== Arabidopsis thaliana WSD7, Wax ester synthase/diacylglycerol acyltransferase 7 [Q94CK0] ==

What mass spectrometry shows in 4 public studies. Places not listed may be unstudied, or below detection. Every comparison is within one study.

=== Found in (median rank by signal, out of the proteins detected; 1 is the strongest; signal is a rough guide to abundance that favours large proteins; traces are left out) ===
* root — no. 1600 of 7800 (2 studies, 1500 to 1700)

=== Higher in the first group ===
* nitrogen starvation vs control with nitrogen, in atg7 knockout — Arabidopsis thaliana plants — 1.7-fold (n=4)

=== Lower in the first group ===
* snap33-1 mutant vs wild type — 12-day-old Arabidopsis thaliana seedlings — 6.8-fold (n=3)